## Mus musculus Histocompatibility antigen 60a (H60a) [Q3TDZ7]

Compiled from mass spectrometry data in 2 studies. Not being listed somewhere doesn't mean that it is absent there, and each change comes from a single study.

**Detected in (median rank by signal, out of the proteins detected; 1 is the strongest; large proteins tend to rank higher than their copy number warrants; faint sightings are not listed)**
hepatoma cells | #5500 of 8600 (1 study)

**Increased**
splenic CD23+ B cells from mice, purified and stimulated in vitro; TLR9 ligand added vs none, in wild-type B cells stimulated with anti-IgM and anti-CD40: 1.8-fold (n=4)
splenic CD23+ B cells from mice, purified and stimulated in vitro; TLR9 ligand added vs none, in Rock1 knockout B cells stimulated with anti-IgM and anti-CD40: 1.9-fold (n=4)